**N-Octanoylglycine**

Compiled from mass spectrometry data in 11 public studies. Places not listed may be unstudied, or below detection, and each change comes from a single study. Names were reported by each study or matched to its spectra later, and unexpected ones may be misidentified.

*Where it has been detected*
  blood serum (Mus musculus): 4 studies
  blood plasma (Mus musculus): 3 studies
  blood plasma (Homo sapiens): 2 studies
  urine (Homo sapiens): 2 studies
  blood plasma (Mus musculus with Plasmodium chabaudi): 1 study

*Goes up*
  ozone vs air exposure, both on normal drinking water — serum of adult male C57BL/6J mice — 2.5× (n=8)
  STZ plus high-fat diet (STAM) vs control at 7 weeks of age — serum of male C57BL/6 STAM-model mice at 7 weeks of age — 2.4× (n=5)